## Compounds identified in maize (Zea mays) plant material before ensiling

Whole maize plants harvested for silage were sampled before ensiling, that is, before the anaerobic lactic acid fermentation that turns chopped forage into silage. Small molecules were extracted with a food metabolomics protocol and identified by matching LC-MS/MS fragment spectra against public spectral libraries. Library matching reports only compounds with reference spectra, so the list is a small, non-exhaustive selection of what the material contains.

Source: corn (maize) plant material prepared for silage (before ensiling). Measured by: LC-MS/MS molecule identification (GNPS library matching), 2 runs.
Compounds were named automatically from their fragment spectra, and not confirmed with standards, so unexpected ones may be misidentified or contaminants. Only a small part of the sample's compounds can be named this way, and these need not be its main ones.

| Compound | Runs found in |
| --- | --- |
| Adenine | 2/2 |
| Feruloylputrescine | 2/2 |
| Guanine | 2/2 |
| Phenylalanine | 2/2 |
| Tryptophan | 2/2 |
| Tyrosine | 2/2 |

Feruloylputrescine is a hydroxycinnamic acid amide, a conjugate of ferulic acid and the polyamine putrescine that is well known from maize tissues. The other identifications are the aromatic amino acids phenylalanine, tyrosine and tryptophan and the purine bases adenine and guanine, all ordinary constituents of fresh plant material.